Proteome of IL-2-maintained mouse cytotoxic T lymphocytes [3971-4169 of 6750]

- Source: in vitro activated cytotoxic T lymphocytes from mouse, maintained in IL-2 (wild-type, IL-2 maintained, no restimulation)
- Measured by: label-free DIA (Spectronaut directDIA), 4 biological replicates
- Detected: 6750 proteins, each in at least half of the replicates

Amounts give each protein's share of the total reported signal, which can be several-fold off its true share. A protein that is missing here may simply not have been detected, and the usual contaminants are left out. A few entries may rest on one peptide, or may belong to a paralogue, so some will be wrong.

Cnot8 (CCR4-NOT transcription complex subunit 8): 8.5 ppm; Plod3 (Multifunctional procollagen lysine hydroxylase and glycosyltransferase LH3): 8.5 ppm; Znfx1 (NFX1-type zinc finger-containing protein 1): 8.5 ppm; Pi4k2a (Phosphatidylinositol 4-kinase type 2-alpha): 8.5 ppm; Rrad (GTP-binding protein RAD): 8.5 ppm; Hsd11b1 (11-beta-hydroxysteroid dehydrogenase 1): 8.5 ppm; Nenf (Neudesin): 8.4 ppm; Mien1 (Migration and invasion enhancer 1): 8.4 ppm.
Abraxas2 (BRISC complex subunit Abraxas 2): 8.4 ppm; Sypl1 (Synaptophysin-like protein 1): 8.4 ppm; Gins4 (DNA replication complex GINS protein SLD5): 8.4 ppm; Washc1 (WASH complex subunit 1): 8.4 ppm; Atp6v0a2 (V-type proton ATPase 116 kDa subunit a 2): 8.4 ppm; Rbmx2 (RNA-binding motif protein, X-linked 2): 8.4 ppm; Ralgapa1 (Ral GTPase-activating protein subunit alpha-1): 8.4 ppm; Gapdhs (Glyceraldehyde-3-phosphate dehydrogenase, testis-specific): 8.4 ppm.
Pou2f1 (POU domain, class 2, transcription factor 1): 8.4 ppm; Stam2 (Signal transducing adapter molecule 2): 8.4 ppm; Creb1 (Cyclic AMP-responsive element-binding protein 1): 8.3 ppm; Eya3 (Protein phosphatase EYA3): 8.3 ppm; Pvr (Poliovirus receptor): 8.3 ppm; Tmem160 (Transmembrane protein 160): 8.3 ppm; Tubgcp4 (Gamma-tubulin complex component 4): 8.3 ppm; Cmtm6 (CKLF-like MARVEL transmembrane domain-containing protein 6): 8.3 ppm.
Blnk (B-cell linker protein): 8.3 ppm; Fam76b (Protein FAM76B): 8.3 ppm; Maz (Myc-associated zinc finger protein): 8.3 ppm; Dhx35 (Probable ATP-dependent RNA helicase DHX35): 8.3 ppm; Bcl7c (B-cell CLL/lymphoma 7 protein family member C): 8.3 ppm; Leo1 (RNA polymerase-associated protein LEO1): 8.3 ppm; Cyth1 (Cytohesin-1): 8.3 ppm; Atpaf2 (ATP synthase mitochondrial F1 complex assembly factor 2): 8.3 ppm.
Maea (E3 ubiquitin-protein transferase MAEA): 8.3 ppm; Cyba (Cytochrome b-245 light chain): 8.3 ppm; Sla2 (Src-like-adapter 2): 8.2 ppm; Spg21 (Maspardin): 8.2 ppm; Cdca2 (Cell division cycle-associated protein 2): 8.2 ppm; Ppp4r3b (Serine/threonine-protein phosphatase 4 regulatory subunit 3B): 8.2 ppm; Vps18 (Vacuolar protein sorting-associated protein 18 homolog): 8.2 ppm; Lamtor3 (Ragulator complex protein LAMTOR3): 8.2 ppm.
Nfya (Nuclear transcription factor Y subunit alpha): 8.2 ppm; Tube1 (Tubulin epsilon chain): 8.2 ppm; Mrpl53 (Large ribosomal subunit protein mL53): 8.2 ppm; Wdr11 (WD repeat-containing protein 11): 8.2 ppm; Prcp (Lysosomal Pro-X carboxypeptidase): 8.1 ppm; Paxip1 (PAX-interacting protein 1): 8.1 ppm; Ndufa5 (NADH dehydrogenase [ubiquinone] 1 alpha subcomplex subunit 5): 8.1 ppm; Wdr73 (Integrator complex assembly factor WDR73): 8.1 ppm.
Lpcat4 (Lysophospholipid acyltransferase LPCAT4): 8.1 ppm; Praf2 (PRA1 family protein 2): 8.1 ppm; Tanc1 (Protein TANC1): 8.1 ppm; Szrd1 (SUZ RNA-binding domain-containing): 8.1 ppm; Med30 (Mediator of RNA polymerase II transcription subunit 30): 8.1 ppm; Fhip2a (FHF complex subunit HOOK interacting protein 2A): 8.1 ppm; Ankrd52 (Serine/threonine-protein phosphatase 6 regulatory ankyrin repeat subunit C): 8.1 ppm; Znhit6 (Box C/D snoRNA protein 1): 8.1 ppm.
Slc4a7 (Sodium bicarbonate cotransporter 3): 8.1 ppm; Phc3 (Polyhomeotic-like protein 3): 8.1 ppm; Derpc (Decreased expression in renal and prostate cancer protein): 8.1 ppm; Ncoa3 (Nuclear receptor coactivator 3): 8.1 ppm; Pitpnm1 (Membrane-associated phosphatidylinositol transfer protein 1): 8.1 ppm; Cbr4 (3-oxoacyl-[acyl-carrier-protein] reductase): 8 ppm; Arhgap27 (Rho GTPase-activating protein 27): 8 ppm; Steep1 (STING ER exit protein): 8 ppm.
Rps19bp1 (Active regulator of SIRT1): 8 ppm; Cog8 (Conserved oligomeric Golgi complex subunit 8): 8 ppm; Smug1 (Single-strand selective monofunctional uracil DNA glycosylase): 8 ppm; Tdrd3 (Tudor domain-containing protein 3): 8 ppm; Pdlim5 (PDZ and LIM domain protein 5): 8 ppm; Usp16 (Ubiquitin carboxyl-terminal hydrolase 16): 8 ppm; Dnajc15 (DnaJ homolog subfamily C member 15): 8 ppm; Gtf2h4 (General transcription factor IIH subunit 4): 8 ppm.
Snip1 (Smad nuclear-interacting protein 1): 8 ppm; Gcdh (Glutaryl-CoA dehydrogenase, mitochondrial): 8 ppm; Mrps14 (Small ribosomal subunit protein uS14m): 7.9 ppm; Cers5 (Ceramide synthase 5): 7.9 ppm; Carmil2 (Capping protein, Arp2/3 and myosin-I linker protein 2): 7.9 ppm; Slc25a17 (Peroxisomal membrane protein PMP34): 7.9 ppm; Smarcd1 (SWI/SNF-related matrix-associated actin-dependent regulator of chromatin subfamily D member 1): 7.9 ppm; Vps37b (Vacuolar protein sorting-associated protein 37B): 7.9 ppm.
Mrpl16 (Large ribosomal subunit protein uL16m): 7.9 ppm; Gramd4 (GRAM domain-containing protein 4): 7.9 ppm; Vma21 (Vacuolar ATPase assembly integral membrane protein Vma21): 7.9 ppm; Lrrc57 (Leucine-rich repeat-containing protein 57): 7.9 ppm; Med10 (Mediator of RNA polymerase II transcription subunit 10): 7.9 ppm; Haus3 (HAUS augmin-like complex subunit 3): 7.9 ppm; Cenpf (Centromere protein F): 7.9 ppm; Helz (Probable helicase with zinc finger domain): 7.8 ppm.
Tent4b (Terminal nucleotidyltransferase 4B): 7.8 ppm; Nuf2 (Kinetochore protein Nuf2): 7.8 ppm; Pgs1 (CDP-diacylglycerol--glycerol-3-phosphate 3-phosphatidyltransferase, mitochondrial): 7.8 ppm; Cirbp (Cold-inducible RNA-binding protein): 7.8 ppm; Yaf2 (YY1-associated factor 2): 7.8 ppm; Notch1 (Neurogenic locus notch homolog protein 1): 7.8 ppm; Sirt1 (NAD-dependent protein deacetylase sirtuin-1): 7.8 ppm; Tdp2 (Tyrosyl-DNA phosphodiesterase 2): 7.8 ppm.
Mapk7 (Mitogen-activated protein kinase 7): 7.8 ppm; Myo10 (Unconventional myosin-X): 7.8 ppm; Ifrd2 (Interferon-related developmental regulator 2): 7.8 ppm; Hook3 (Protein Hook homolog 3): 7.8 ppm; Snapin (SNARE-associated protein Snapin): 7.7 ppm; Sars2 (Serine--tRNA ligase, mitochondrial): 7.7 ppm; Rab19 (Ras-related protein Rab-19): 7.7 ppm; Syap1 (Synapse-associated protein 1): 7.7 ppm.
Dctn6 (Dynactin subunit 6): 7.7 ppm; Crk (Adapter molecule crk): 7.7 ppm; Hdac3 (Histone deacetylase 3): 7.7 ppm; Ascc2 (Activating signal cointegrator 1 complex subunit 2): 7.7 ppm; Ncor2 (Nuclear receptor corepressor 2): 7.7 ppm; Traf1 (TNF receptor-associated factor 1): 7.7 ppm; Gmeb2 (Glucocorticoid modulatory element-binding protein 2): 7.7 ppm; Wac (WW domain-containing adapter protein with coiled-coil): 7.7 ppm.
Yrdc (Threonylcarbamoyl-AMP synthase): 7.6 ppm; Abhd16a (Phosphatidylserine lipase ABHD16A): 7.6 ppm; Mrps17 (Small ribosomal subunit protein uS17m): 7.6 ppm; Ddrgk1 (DDRGK domain-containing protein 1): 7.6 ppm; Cdc45 (Cell division control protein 45 homolog): 7.6 ppm; Dhrs13 (Dehydrogenase/reductase SDR family member 13): 7.6 ppm; Chrac1 (Chromatin accessibility complex protein 1): 7.6 ppm; Gpalpp1 (GPALPP motifs-containing protein 1): 7.6 ppm.
Klc4 (Kinesin light chain 4): 7.6 ppm; Pcbd2 (Pterin-4-alpha-carbinolamine dehydratase 2): 7.6 ppm; Dph2 (2-(3-amino-3-carboxypropyl)histidine synthase subunit 2): 7.6 ppm; Cops7b (COP9 signalosome complex subunit 7b): 7.6 ppm; Mpc2 (Mitochondrial pyruvate carrier 2): 7.6 ppm; Rfk (Riboflavin kinase): 7.5 ppm; Zc3h7b (Zinc finger CCCH type containing 7B): 7.5 ppm; Tmbim6 (Bax inhibitor 1): 7.5 ppm.
Slc25a22 (Mitochondrial glutamate carrier 1): 7.5 ppm; Zmat2 (Zinc finger matrin-type protein 2): 7.5 ppm; Hycc1 (Hyccin): 7.5 ppm; Ndufs5 (NADH dehydrogenase [ubiquinone] iron-sulfur protein 5): 7.5 ppm; Ccdc134 (Coiled-coil domain-containing protein 134): 7.5 ppm; Rsbn1 (Lysine-specific demethylase 9): 7.5 ppm; Q3TTL0 (Uncharacterized protein C3orf38 homolog): 7.5 ppm; Terf2 (Telomeric repeat-binding factor 2): 7.5 ppm.
Naa20 (N-alpha-acetyltransferase 20): 7.5 ppm; Pank2 (Pantothenate kinase 2, mitochondrial): 7.5 ppm; Ehhadh (Peroxisomal bifunctional enzyme): 7.5 ppm; Slc66a3 (Solute carrier family 66 member 3): 7.5 ppm; Ndufa11 (NADH dehydrogenase [ubiquinone] 1 alpha subcomplex subunit 11): 7.5 ppm; Sco2 (Protein SCO2 homolog, mitochondrial): 7.5 ppm; Mtmr3 (Phosphatidylinositol-3,5-bisphosphate 3-phosphatase MTMR3): 7.4 ppm; Adam8 (Disintegrin and metalloproteinase domain-containing protein 8): 7.4 ppm.
Mrpl14 (Large ribosomal subunit protein uL14m): 7.4 ppm; Mettl14 (N(6)-adenosine-methyltransferase non-catalytic subunit METTL14): 7.4 ppm; Lpcat1 (Lysophosphatidylcholine acyltransferase 1): 7.4 ppm; Stap1 (Signal-transducing adaptor protein 1): 7.4 ppm; Dym (Dymeclin): 7.4 ppm; Gripap1 (GRIP1-associated protein 1): 7.4 ppm; Gpr89 (Golgi pH regulator): 7.4 ppm; Ube2e2 (Ubiquitin-conjugating enzyme E2 E2): 7.4 ppm.
Espn (Espin): 7.4 ppm; Marf1 (Meiosis regulator and mRNA stability factor 1): 7.4 ppm; Telo2 (Telomere length regulation protein TEL2 homolog): 7.4 ppm; Notch2 (Neurogenic locus notch homolog protein 2): 7.3 ppm; Gzmg (Granzyme G): 7.3 ppm; Cdyl (Chromodomain Y-like protein): 7.3 ppm; Alkbh3 (Alpha-ketoglutarate-dependent dioxygenase alkB homolog 3): 7.3 ppm; Mettl2 (tRNA N(3)-cytidine methyltransferase METTL2): 7.3 ppm.
Polr1d (DNA-directed RNA polymerases I and III subunit RPAC2): 7.3 ppm; Sik3 (Serine/threonine-protein kinase SIK3): 7.3 ppm; Gtf3c2 (General transcription factor 3C polypeptide 2): 7.3 ppm; Csnk1d (Casein kinase I isoform delta): 7.3 ppm; Itpr2 (Inositol 1,4,5-trisphosphate-gated calcium channel ITPR2): 7.3 ppm; Acss2 (Acetyl-coenzyme A synthetase, cytoplasmic): 7.3 ppm; Fam98c (Family with sequence similarity 98, member C): 7.3 ppm; Leng8 (Leukocyte receptor cluster member 8 homolog): 7.3 ppm.
Gpn1 (GPN-loop GTPase 1): 7.3 ppm; Rsrc1 (Serine/Arginine-related protein 53): 7.2 ppm; Appl2 (DCC-interacting protein 13-beta): 7.2 ppm; Rin3 (Ras and Rab interactor 3): 7.2 ppm; Entpd5 (Ectonucleoside triphosphate diphosphohydrolase 5): 7.2 ppm; Scamp2 (Secretory carrier-associated membrane protein 2): 7.2 ppm; Rabepk (Rab9 effector protein with kelch motifs): 7.2 ppm; Agpat1 (1-acyl-sn-glycerol-3-phosphate acyltransferase alpha): 7.2 ppm.
Rrm2b (Ribonucleoside-diphosphate reductase subunit M2 B): 7.2 ppm; Haus1 (HAUS augmin-like complex subunit 1): 7.2 ppm; Slc7a6os (Probable RNA polymerase II nuclear localization protein SLC7A6OS): 7.2 ppm; Ptpra (Receptor-type tyrosine-protein phosphatase alpha): 7.2 ppm; Tmprss13 (Transmembrane protease serine 13): 7.2 ppm; Ldhb (L-lactate dehydrogenase B chain): 7.2 ppm; Fsaf1 (40S small subunit processome assembly factor 1): 7.1 ppm; Pla2g15 (Lysosomal phospholipase A and acyltransferase): 7.1 ppm.
Sacs (Sacsin): 7.1 ppm; Zfpl1 (Zinc finger protein-like 1): 7.1 ppm; Nsmaf (Protein FAN): 7.1 ppm; Mcur1 (Mitochondrial calcium uniporter regulator 1): 7.1 ppm; Mtatp8 (ATP synthase F(0) complex subunit 8): 7.1 ppm; Slc7a3 (Cationic amino acid transporter 3): 7.1 ppm; Fcf1 (rRNA-processing protein FCF1 homolog): 7.1 ppm; Ppm1h (Protein phosphatase 1H): 7.1 ppm.
Tinf2 (TERF1-interacting nuclear factor 2): 7.1 ppm; Fig4 (Polyphosphoinositide phosphatase): 7.1 ppm; Cox17 (Cytochrome c oxidase copper chaperone): 7.1 ppm; Ptgr1 (Prostaglandin reductase 1): 7.1 ppm; Ndufb3 (NADH dehydrogenase [ubiquinone] 1 beta subcomplex subunit 3): 7.1 ppm; Birc5 (Baculoviral IAP repeat-containing protein 5): 7.1 ppm; Fbxo22 (F-box only protein 22): 7.1 ppm.